# Srbd1 (S1 RNA-binding domain-containing protein 1), Rattus norvegicus

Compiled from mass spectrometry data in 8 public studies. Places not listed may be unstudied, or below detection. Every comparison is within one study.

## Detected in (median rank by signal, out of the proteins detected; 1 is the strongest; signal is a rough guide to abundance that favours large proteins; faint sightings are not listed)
  NR8383 cells: no. 1200 of 6000 (1 study)
  R28 cells: no. 1300 of 4200 (1 study)
  INS-1E cells: no. 2800 of 10000 (1 study)
  oligodendrocyte precursor cells: no. 1800 of 3400 (1 study)
  RCS cells: no. 2200 of 3400 (1 study)
  heart primordium: no. 3700 of 7200 (1 study)
  INS-1 cells: no. 3200 of 5000 (1 study)
  glomerulus: no. 4100 of 6200 (1 study)
  primitive heart tube: no. 4500 of 7100 (1 study)

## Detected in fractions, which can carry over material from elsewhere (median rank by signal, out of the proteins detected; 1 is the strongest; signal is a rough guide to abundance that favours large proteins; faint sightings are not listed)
  INS-1E cells, membranes: no. 1400 of 9300 (1 study)
  INS-1E cells, nucleus: no. 2200 of 9300 (1 study)

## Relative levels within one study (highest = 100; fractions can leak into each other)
  fractions of INS-1E cells: membranes 100, nucleus 59, whole 40, cytoplasm 6

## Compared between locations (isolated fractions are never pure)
  cytoplasm vs total lysate [Rattus norvegicus INS-1E cells]: 8.7× lower (n=3)
  membrane fraction vs total lysate [Rattus norvegicus INS-1E cells]: 2× higher (n=3)